MED30, Mediator of RNA polymerase II transcription subunit 30 in Drosophila melanogaster

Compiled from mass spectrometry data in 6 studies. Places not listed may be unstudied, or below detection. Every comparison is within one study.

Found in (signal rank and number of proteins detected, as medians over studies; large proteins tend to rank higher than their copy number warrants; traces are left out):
* S2R+ cells — no. 2000 of 4200 (1 study)
* prepupa — no. 4500 of 6900 (1 study)

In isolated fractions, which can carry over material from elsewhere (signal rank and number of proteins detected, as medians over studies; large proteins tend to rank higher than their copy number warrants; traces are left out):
* embryo, nucleus — no. 320 of 3600 (1 study)
* embryo, nuclear matrix — no. 230 of 1300 (1 study)
* S2 cells, lipid droplets — no. 810 of 4100 (1 study)
* L2-4 cells, membranes — no. 1000 of 3900 (1 study)
* L2-4 cells, soluble nuclear extract — no. 1100 of 3800 (1 study)